Mycobacterium tuberculosis dacB2 (D-alanyl-D-alanine carboxypeptidase DacB2)

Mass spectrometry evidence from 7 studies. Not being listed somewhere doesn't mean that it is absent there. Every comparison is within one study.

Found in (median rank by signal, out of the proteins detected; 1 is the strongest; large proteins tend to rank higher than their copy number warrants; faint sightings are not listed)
• cultured cells [no. 950 of 2000 (5 studies, 730 to 1200)]

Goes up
• culture filtrate of Mycobacterium tuberculosis clinical isolate S169 cultures; acid stress pH 4.5 vs pH 6.5: 1.6x (n=3)

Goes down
• cell lysate of Mycobacterium tuberculosis clinical isolate S169 cultures; acid stress pH 4.5 vs pH 6.5: 4x (n=3)